rraA – Regulator of ribonuclease activity A in Escherichia coli [P0A8R0]

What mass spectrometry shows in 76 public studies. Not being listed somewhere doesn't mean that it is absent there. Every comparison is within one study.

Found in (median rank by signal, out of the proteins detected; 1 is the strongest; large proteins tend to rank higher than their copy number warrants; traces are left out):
cultured cells (Escherichia coli with Escherichia phage hildybeyeler)  no. 300 of 2400 (1 study)
biofilm  no. 400 of 2100 (2 studies, 180 to 610)
cultured cells (Escherichia coli with Eggerthella lenta)  no. 330 of 1300 (1 study)
cultured cells  no. 410 of 1600 (66 studies, middle half 320 to 580)
cultured cells (Escherichia coli with Piromyces finnis)  no. 530 of 1600 (1 study)
adhered cells  no. 460 of 1000 (1 study)
cultured cells (Escherichia coli with Escherichia virus T7)  no. 820 of 2700 (1 study)

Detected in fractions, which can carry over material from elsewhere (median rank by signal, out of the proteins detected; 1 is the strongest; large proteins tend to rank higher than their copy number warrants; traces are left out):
cultured cells, protein aggregates  no. 28 of 2400 (1 study)
cultured cells, soluble high molecular weight fraction  no. 230 of 1800 (1 study)
cultured cells, soluble fraction  no. 310 of 2100 (1 study)
cultured cells, insoluble fraction  no. 350 of 2000 (2 studies, 300 to 410)
cultured cells, membranes  no. 320 of 1300 (1 study)

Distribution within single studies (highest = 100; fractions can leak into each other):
fractions of cultured cells: Tris-soluble fraction 100

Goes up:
nitroxoline-resistant mutant M1 vs wild type [Escherichia coli ATCC 25922 grown to early stationary phase in Mueller-Hinton broth]: 1.5-fold (n=4)
nitroxoline-resistant mutant M7 vs wild type [Escherichia coli ATCC 25922 grown to early stationary phase in Mueller-Hinton broth]: 1.6-fold (n=4)
evolved K4Me1 vs K4e parental strain, during mevalonate production [engineered formatotrophic Escherichia coli K4 strains carrying the mevalonate pathway plasmid]: 1.5-fold (n=4)
Resc4 expression vs natural metC expression [soluble fraction of E. coli delta metC cells grown in minimal medium to stationary phase]: 1.7-fold (n=3)
EPEC-1 infection (2 h) vs uninfected [human SNU-C5 colorectal cancer cells]: 42-fold (n=2)
EPEC-2 infection (2 h) vs uninfected [human SNU-C5 colorectal cancer cells]: 35-fold (n=2)
EPEC-1 TirAA infection (2 h) vs uninfected [human SNU-C5 colorectal cancer cells]: 51-fold (n=2)

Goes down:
90 min outgrowth vs stationary phase (0 min) [Escherichia coli K-12 cells growing in LB]: 1.7-fold (n=2)
early stationary phase vs exponential phase [OOPS interphase (protein-RNA adducts) from UV-cross-linked Escherichia coli K-12 DH5α cells grown in M9LB medium]: 1.4-fold (n=3)
hfq deletion vs wild type [Escherichia coli K-12 MG1655 cells grown in Gutnick minimal medium and nitrogen-starved for 24 h]: 1.6-fold (n=3)
glucose plus casamino acids vs glucose only, strain LY177 [Escherichia coli cells grown in M9 minimal medium]: 1.7-fold (n=3)

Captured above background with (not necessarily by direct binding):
Resc4 pull-down vs column without bait [soluble lysate of Escherichia coli on Ni-NTA columns]: 76-fold (n=2)

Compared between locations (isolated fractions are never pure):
Tris/Triton X-100-soluble fraction vs Tris-soluble fraction [Escherichia coli K-12 MG1655 cells grown in LB to early stationary phase]: quantified only in Tris-soluble (n=3)